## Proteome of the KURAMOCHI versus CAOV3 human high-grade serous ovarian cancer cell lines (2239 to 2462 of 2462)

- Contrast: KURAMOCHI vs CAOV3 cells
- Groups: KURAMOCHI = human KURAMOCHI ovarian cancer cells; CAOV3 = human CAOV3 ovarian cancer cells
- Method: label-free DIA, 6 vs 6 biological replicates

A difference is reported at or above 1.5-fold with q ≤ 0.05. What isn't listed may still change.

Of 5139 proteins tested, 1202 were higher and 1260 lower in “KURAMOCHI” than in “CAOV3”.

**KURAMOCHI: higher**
symbol	protein_name	factor	replicates_agreeing
DCTPP1	dCTP pyrophosphatase 1	1.6-fold	6/6
USP47	Ubiquitin carboxyl-terminal hydrolase 47	1.6-fold	6/6
MRPL13	Large ribosomal subunit protein uL13m	1.6-fold	6/6
HECTD1	E3 ubiquitin-protein ligase HECTD1	1.6-fold	6/6
CAND1	Cullin-associated NEDD8-dissociated protein 1	1.6-fold	6/6
DHRS7B	Dehydrogenase/reductase SDR family member 7B	1.6-fold	6/6
EEF2	Elongation factor 2	1.6-fold	6/6
NASP	Nuclear autoantigenic sperm protein	1.6-fold	6/6
RAE1	mRNA export factor RAE1	1.6-fold	6/6
PAIP1	Polyadenylate-binding protein-interacting protein 1	1.6-fold	6/6
MTOR	Serine/threonine-protein kinase mTOR	1.6-fold	6/6
DOCK7	Dedicator of cytokinesis protein 7	1.6-fold	6/6
SART3	Spliceosome associated factor 3, U4/U6 recycling protein	1.6-fold	6/6
EIF6	Eukaryotic translation initiation factor 6	1.6-fold	6/6
PARP9	Protein mono-ADP-ribosyltransferase PARP9	1.6-fold	6/6
NAP1L4	Nucleosome assembly protein 1-like 4	1.6-fold	6/6
STK3	Serine/threonine-protein kinase 3	1.6-fold	6/6
PAX8	Paired box protein Pax-8	1.6-fold	6/6
DDOST	Dolichyl-diphosphooligosaccharide--protein glycosyltransferase 48 kDa subunit	1.6-fold	6/6
ARPC1B	Actin-related protein 2/3 complex subunit 1B	1.6-fold	6/6
HSP90AB4P	Putative heat shock protein HSP 90-beta 4	1.6-fold	6/6
GLOD4	Glyoxalase domain-containing protein 4	1.6-fold	6/6
MCCC1	Methylcrotonoyl-CoA carboxylase subunit alpha, mitochondrial	1.6-fold	6/6
MRPS21	Small ribosomal subunit protein bS21m	1.6-fold	6/6
MPG	DNA-3-methyladenine glycosylase	1.5-fold	5/6
OLA1	Obg-like ATPase 1	1.5-fold	6/6
PSMB4	Proteasome subunit beta type-4	1.5-fold	6/6
COX4I1	Cytochrome c oxidase subunit 4 isoform 1, mitochondrial	1.5-fold	6/6
NUP88	Nuclear pore complex protein Nup88	1.5-fold	6/6
ADH5	Alcohol dehydrogenase class-3	1.5-fold	6/6
POTEF/ACTB/ACTG1/…	POTE ankyrin domain family member F	1.5-fold	6/6
RPN2	Dolichyl-diphosphooligosaccharide--protein glycosyltransferase subunit 2	1.5-fold	6/6
ESYT2	Extended synaptotagmin-2	1.5-fold	6/6
ACYP2	Acylphosphatase-2	1.5-fold	6/6
SULT1A1	Sulfotransferase 1A1	1.5-fold	6/6
LCLAT1	Lysocardiolipin acyltransferase 1	1.5-fold	6/6
CRTC2	CREB-regulated transcription coactivator 2	1.5-fold	6/6
RPS24	Small ribosomal subunit protein eS24	1.5-fold	6/6
GALE	UDP-glucose 4-epimerase	1.5-fold	6/6
GTF2I	General transcription factor II-I	1.5-fold	6/6
PFKFB2	6-phosphofructo-2-kinase/fructose-2,6-bisphosphatase 2	1.5-fold	6/6
DPP9	Dipeptidyl peptidase 9	1.5-fold	6/6
SH3GL1	Endophilin-A2	1.5-fold	6/6
MRPL15	Large ribosomal subunit protein uL15m	1.5-fold	6/6
MBD3	Methyl-CpG-binding domain protein 3	1.5-fold	6/6
ZFAND1	AN1-type zinc finger protein 1	1.5-fold	6/6
MRPS30	Large ribosomal subunit protein mL65	1.5-fold	6/6
LRPAP1	Alpha-2-macroglobulin receptor-associated protein	1.5-fold	6/6
RUSF1	RUS family member 1	1.5-fold	6/6
SH3PXD2B	SH3 and PX domain-containing protein 2B	1.5-fold	6/6
AKR1C3	Aldo-keto reductase family 1 member C3	1.5-fold	6/6
CASP8	Caspase-8	1.5-fold	6/6
MRPS18B	Small ribosomal subunit protein mS40	1.5-fold	6/6
POGZ	Pogo transposable element with ZNF domain	1.5-fold	6/6
MRPL39	Large ribosomal subunit protein mL39	1.5-fold	6/6
PEX11B	Peroxisomal membrane protein 11B	1.5-fold	6/6
LAP3	Cytosol aminopeptidase	1.5-fold	6/6
ABHD14B	Putative protein-lysine deacylase ABHD14B	1.5-fold	6/6
CDYL	Chromodomain Y-like protein	1.5-fold	6/6
NIPSNAP2	Protein NipSnap homolog 2	1.5-fold	6/6
MEST	Mesoderm-specific transcript homolog protein	1.5-fold	6/6
MICALL1	MICAL-like protein 1	1.5-fold	6/6
GMFB	Glia maturation factor beta	1.5-fold	6/6
RIPK2	Receptor-interacting serine/threonine-protein kinase 2	1.5-fold	6/6
ZNF512B	Zinc finger protein 512B	1.5-fold	5/6
LTN1	E3 ubiquitin-protein ligase listerin	1.5-fold	6/6
PDHB	Pyruvate dehydrogenase E1 component subunit beta, mitochondrial	1.5-fold	6/6
TPX2	Targeting protein for Xklp2	1.5-fold	6/6
RAB3GAP2	Rab3 GTPase-activating protein non-catalytic subunit	1.5-fold	6/6
HNRNPUL1	Heterogeneous nuclear ribonucleoprotein U-like protein 1	1.5-fold	6/6
GNG12	Guanine nucleotide-binding protein G(I)/G(S)/G(O) subunit gamma-12	1.5-fold	6/6
CAMK2D	Calcium/calmodulin-dependent protein kinase type II subunit delta	1.5-fold	6/6
SMARCE1	SWI/SNF-related matrix-associated actin-dependent regulator of chromatin subfamily E member 1	1.5-fold	6/6
CD47	Leukocyte surface antigen CD47	1.5-fold	6/6
PTDSS2	Phosphatidylserine synthase 2	1.5-fold	6/6
PBXIP1	Pre-B-cell leukemia transcription factor-interacting protein 1	1.5-fold	6/6
SAFB	Scaffold attachment factor B1	1.5-fold	6/6
SND1	Staphylococcal nuclease domain-containing protein 1	1.5-fold	6/6
CAB39	Calcium-binding protein 39	1.5-fold	6/6
USP48	Ubiquitin carboxyl-terminal hydrolase 48	1.5-fold	6/6
AP2M1	AP-2 complex subunit mu	1.5-fold	6/6
RAB11B	Ras-related protein Rab-11B	1.5-fold	6/6
USP7	Ubiquitin carboxyl-terminal hydrolase 7	1.5-fold	6/6

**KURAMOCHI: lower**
symbol	description	factor	replicates_agreeing
STK39	STE20/SPS1-related proline-alanine-rich protein kinase	1.6-fold	4/4
GSTP1	Glutathione S-transferase P	1.6-fold	6/6
NDUFS7	NADH dehydrogenase [ubiquinone] iron-sulfur protein 7, mitochondrial	1.6-fold	6/6
EIF2B3	Translation initiation factor eIF2B subunit gamma	1.6-fold	6/6
USE1	Vesicle transport protein USE1	1.6-fold	6/6
ATP5MF	ATP synthase F(0) complex subunit f, mitochondrial	1.6-fold	6/6
ATP6V1A	V-type proton ATPase catalytic subunit A	1.6-fold	6/6
PPP2R5C	Serine/threonine-protein phosphatase 2A 56 kDa regulatory subunit gamma isoform	1.6-fold	6/6
FKBP8	Peptidyl-prolyl cis-trans isomerase FKBP8	1.6-fold	6/6
RRP12	RRP12-like protein	1.6-fold	6/6
RAB35	Ras-related protein Rab-35	1.6-fold	5/6
HSDL2	Hydroxysteroid dehydrogenase-like protein 2	1.6-fold	6/6
SCYL1	N-terminal kinase-like protein	1.6-fold	6/6
UBE2J1	Ubiquitin-conjugating enzyme E2 J1	1.6-fold	6/6
H1-5	Histone H1.5	1.6-fold	6/6
GGA1	ADP-ribosylation factor-binding protein GGA1	1.6-fold	5/5
YY1	Transcriptional repressor protein YY1	1.6-fold	6/6
HSPBP1	Hsp70-binding protein 1	1.6-fold	6/6
RBM17	Splicing factor 45	1.6-fold	6/6
NCSTN	Nicastrin	1.6-fold	6/6
POLR2J	DNA-directed RNA polymerase II subunit RPB11-a	1.6-fold	6/6
ADPGK	ADP-dependent glucokinase	1.6-fold	6/6
NABP2	SOSS complex subunit B1	1.6-fold	6/6
DDX18	ATP-dependent RNA helicase DDX18	1.6-fold	6/6
CORO1A	Coronin-1A	1.6-fold	6/6
PYGB	Glycogen phosphorylase, brain form	1.6-fold	6/6
DDX5	Probable ATP-dependent RNA helicase DDX5	1.6-fold	6/6
MPI	Mannose-6-phosphate isomerase	1.6-fold	6/6
LIMCH1	LIM and calponin homology domains-containing protein 1	1.6-fold	6/6
DMAP1	DNA methyltransferase 1-associated protein 1	1.6-fold	6/6
TMCO1	Calcium load-activated calcium channel	1.6-fold	6/6
INF2	Inverted formin-2	1.6-fold	6/6
CDC5L	Cell division cycle 5-like protein	1.6-fold	6/6
TAF4	Transcription initiation factor TFIID subunit 4	1.6-fold	4/4
GOLM1	Golgi membrane protein 1	1.6-fold	5/6
MCTS1	Malignant T-cell-amplified sequence 1	1.6-fold	6/6
JPT1	Jupiter microtubule associated homolog 1	1.6-fold	6/6
NSUN2	RNA cytosine C(5)-methyltransferase NSUN2	1.6-fold	6/6
PCM1	Pericentriolar material 1 protein	1.6-fold	5/6
MRTO4	mRNA turnover protein 4 homolog	1.6-fold	6/6
UPF2	Regulator of nonsense transcripts 2	1.6-fold	5/6
NMRAL1	NmrA-like family domain-containing protein 1	1.6-fold	6/6
SDHB	Succinate dehydrogenase [ubiquinone] iron-sulfur subunit, mitochondrial	1.6-fold	6/6
TEX2	Testis-expressed protein 2	1.6-fold	5/5
PGAM5	Serine/threonine-protein phosphatase PGAM5, mitochondrial	1.6-fold	6/6
GOSR1	Golgi SNAP receptor complex member 1	1.6-fold	6/6
ANKHD1	Ankyrin repeat and KH domain-containing protein 1	1.6-fold	6/6
ORMDL3	ORM1-like protein 3	1.6-fold	6/6
GOLGA5	Golgin subfamily A member 5	1.6-fold	6/6
CLTCL1/CLTC	Clathrin heavy chain 2	1.6-fold	6/6
BUD23	18S rRNA (guanine-N(7))-methyltransferase	1.6-fold	4/5
PCBD1	Pterin-4-alpha-carbinolamine dehydratase	1.6-fold	6/6
ZC3H7A	Zinc finger CCCH domain-containing protein 7A	1.6-fold	6/6
EIF2B4	Translation initiation factor eIF2B subunit delta	1.6-fold	6/6
ITM2C	Integral membrane protein 2C	1.6-fold	6/6
SLC1A5	Neutral amino acid transporter B(0)	1.6-fold	6/6
EMC4	ER membrane protein complex subunit 4	1.6-fold	6/6
HGS	Hepatocyte growth factor-regulated tyrosine kinase substrate	1.6-fold	6/6
EEF1A2	Elongation factor 1-alpha 2	1.6-fold	6/6
WASHC4	WASH complex subunit 4	1.6-fold	6/6
ALG8	Dolichyl pyrophosphate Glc1Man9GlcNAc2 alpha-1,3-glucosyltransferase	1.5-fold	6/6
CDC37	Hsp90 co-chaperone Cdc37	1.5-fold	6/6
STAG1	Cohesin subunit SA-1	1.5-fold	6/6
NOL7	U3 small nucleolar RNA-associated protein NOL7	1.5-fold	6/6
PRPF38A	Pre-mRNA-splicing factor 38A	1.5-fold	6/6
GCLM	Glutamate--cysteine ligase regulatory subunit	1.5-fold	6/6
WASHC5	WASH complex subunit 5	1.5-fold	5/6
XPO5	Exportin-5	1.5-fold	6/6
PSMD11	26S proteasome non-ATPase regulatory subunit 11	1.5-fold	6/6
DUT	Deoxyuridine 5'-triphosphate nucleotidohydrolase, mitochondrial	1.5-fold	6/6
RNGTT	mRNA-capping enzyme	1.5-fold	6/6
PLCB3	1-phosphatidylinositol 4,5-bisphosphate phosphodiesterase beta-3	1.5-fold	6/6
CLP1	Polyribonucleotide 5'-hydroxyl-kinase Clp1	1.5-fold	6/6
RCOR1	REST corepressor 1	1.5-fold	6/6
FAF1	FAS-associated factor 1	1.5-fold	6/6
MYO1C	Unconventional myosin-Ic	1.5-fold	6/6
STAM2	Signal transducing adapter molecule 2	1.5-fold	6/6
IGF2R	Cation-independent mannose-6-phosphate receptor	1.5-fold	6/6
SPTBN1	Spectrin beta chain, non-erythrocytic 1	1.5-fold	6/6
HTT	Huntingtin	1.5-fold	6/6
HCCS	Holocytochrome c-type synthase	1.5-fold	6/6
CDC42BPB	Serine/threonine-protein kinase MRCK beta	1.5-fold	6/6
MTREX	Exosome RNA helicase MTR4	1.5-fold	6/6
GTF2H4	General transcription factor IIH subunit 4	1.5-fold	5/5
PKM	Pyruvate kinase PKM	1.5-fold	6/6
ADRM1	Proteasomal ubiquitin receptor ADRM1	1.5-fold	6/6
NUDCD2	NudC domain-containing protein 2	1.5-fold	6/6
WDR45	WD repeat domain phosphoinositide-interacting protein 4	1.5-fold	6/6
PCDH7	Protocadherin-7	1.5-fold	6/6
MMAB	Corrinoid adenosyltransferase MMAB	1.5-fold	6/6
KLC2	Kinesin light chain 2	1.5-fold	6/6
CAPN1	Calpain-1 catalytic subunit	1.5-fold	6/6
TRIM56	E3 ubiquitin-protein ligase TRIM56	1.5-fold	6/6
MSH2	DNA mismatch repair protein Msh2	1.5-fold	6/6
RRP15	RRP15-like protein	1.5-fold	6/6
MAT2A	S-adenosylmethionine synthase isoform type-2	1.5-fold	6/6
MAPRE3	Microtubule-associated protein RP/EB family member 3	1.5-fold	6/6
TMX1	Thioredoxin-related transmembrane protein 1	1.5-fold	6/6
RFX1	MHC class II regulatory factor RFX1	1.5-fold	6/6
AGPS	Alkyldihydroxyacetonephosphate synthase, peroxisomal	1.5-fold	6/6
HDHD3	Haloacid dehalogenase-like hydrolase domain-containing protein 3	1.5-fold	4/5
CEMIP	Cell migration-inducing and hyaluronan-binding protein	1.5-fold	4/4
SCAF4	SR-related and CTD-associated factor 4	1.5-fold	6/6
F11R	Junctional adhesion molecule A	1.5-fold	6/6
CPSF3	Cleavage and polyadenylation specificity factor subunit 3	1.5-fold	6/6
SPTAN1	Spectrin alpha chain, non-erythrocytic 1	1.5-fold	6/6
FKBP9	Peptidyl-prolyl cis-trans isomerase FKBP9	1.5-fold	6/6
KBTBD4	Kelch repeat and BTB domain-containing protein 4	1.5-fold	4/4
HPF1	Histone PARylation factor 1	1.5-fold	6/6
GBA1	Lysosomal acid glucosylceramidase	1.5-fold	6/6
UHRF1	E3 ubiquitin-protein ligase UHRF1	1.5-fold	5/5
ARVCF	Splicing regulator ARVCF	1.5-fold	2/2
RAD23B	UV excision repair protein RAD23 homolog B	1.5-fold	6/6
CLTA	Clathrin light chain A	1.5-fold	6/6
CYCS	Cytochrome c	1.5-fold	6/6
ZC3H14	Zinc finger CCCH domain-containing protein 14	1.5-fold	6/6
ACACA	Acetyl-CoA carboxylase 1	1.5-fold	5/6
RAN	GTP-binding nuclear protein Ran	1.5-fold	6/6
EIF4A3	Eukaryotic initiation factor 4A-III	1.5-fold	6/6
PSMC5	26S proteasome regulatory subunit 8	1.5-fold	6/6
NHP2	H/ACA ribonucleoprotein complex subunit 2	1.5-fold	6/6
EIPR1	EARP and GARP complex-interacting protein 1	1.5-fold	6/6
LARP4	La-related protein 4	1.5-fold	6/6
SNX2	Sorting nexin-2	1.5-fold	6/6
PACSIN2	Protein kinase C and casein kinase substrate in neurons protein 2	1.5-fold	6/6
NDUFB8	NADH dehydrogenase [ubiquinone] 1 beta subcomplex subunit 8, mitochondrial	1.5-fold	5/6
RFC2	Replication factor C subunit 2	1.5-fold	6/6
GCA	Grancalcin	1.5-fold	6/6
EBNA1BP2	Probable rRNA-processing protein EBP2	1.5-fold	6/6
DECR2	Peroxisomal 2,4-dienoyl-CoA reductase [(3E)-enoyl-CoA-producing]	1.5-fold	6/6
PDIA3	Protein disulfide-isomerase A3	1.5-fold	6/6
ISY1	Pre-mRNA-splicing factor ISY1 homolog	1.5-fold	5/6
RBM27	RNA-binding protein 27	1.5-fold	6/6
FKBP15	FK506-binding protein 15	1.5-fold	6/6
NDUFA10	NADH dehydrogenase [ubiquinone] 1 alpha subcomplex subunit 10, mitochondrial	1.5-fold	6/6
RFC5	Replication factor C subunit 5	1.5-fold	6/6
SORD	Sorbitol dehydrogenase	1.5-fold	6/6
BTF3	Transcription factor BTF3	1.5-fold	6/6
GSTT1	Glutathione S-transferase theta-1	1.5-fold	6/6
BLVRB	Flavin reductase (NADPH)	1.5-fold	6/6
NSUN5	28S rRNA (cytosine-C(5))-methyltransferase	1.5-fold	5/6